A0A0D9SBA0 (Large ribosomal subunit protein bL33m), Chlorocebus sabaeus

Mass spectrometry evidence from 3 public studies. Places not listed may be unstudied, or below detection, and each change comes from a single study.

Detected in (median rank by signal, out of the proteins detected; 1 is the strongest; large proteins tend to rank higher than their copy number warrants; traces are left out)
* Vero E6 cells (Chlorocebus sabaeus with Severe acute respiratory syndrome coronavirus 2)  no. 3200 of 5200 (2 studies, 2500 to 3900)
* Vero E6 cells  no. 3800 of 6100 (1 study)
* COS-7 cells  no. 4600 of 7900 (1 study)